**Metabolites in human monocyte-derived macrophages after 24 h of LPS plus immune complexes (M2b) versus unpolarized M0**

CD14+ monocytes from human blood were differentiated into macrophages with M-CSF, then polarized toward the M2b state with bacterial lipopolysaccharide (LPS) and immune complexes for 24 hours. Unpolarized M0 macrophages kept in M-CSF alone served as the comparison. Cell pellets and adherent cells were extracted together and profiled by untargeted reversed-phase LC-MS in positive mode. M2b macrophages are considered an inflammatory, LPS-driven phenotype that differs from classical M1 cells in cytokine output.

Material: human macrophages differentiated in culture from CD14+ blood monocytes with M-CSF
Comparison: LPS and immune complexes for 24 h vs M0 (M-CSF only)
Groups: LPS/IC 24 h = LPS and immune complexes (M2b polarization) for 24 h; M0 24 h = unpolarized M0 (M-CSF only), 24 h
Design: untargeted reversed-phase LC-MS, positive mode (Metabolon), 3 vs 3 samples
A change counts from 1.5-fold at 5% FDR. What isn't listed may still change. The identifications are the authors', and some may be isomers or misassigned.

Of 447 compounds compared, 4 were higher and none lower in “LPS/IC 24 h” than in “M0 24 h”.

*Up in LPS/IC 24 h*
Metabolite	Fold
Itaconic acid	23×
Quinolinic acid	22×
Kynurenine	17×
1-Methylnicotinamide	7.6×

The rise in itaconic acid reflects induction of ACOD1 (IRG1), a hallmark of LPS-stimulated macrophages that inhibits succinate dehydrogenase. Kynurenine and quinolinic acid are intermediates of the tryptophan–kynurenine route toward de novo NAD+ synthesis, which LPS and interferon signalling switch on through IDO1. 1-Methylnicotinamide is the product of nicotinamide N-methyltransferase and also ties into NAD+ turnover.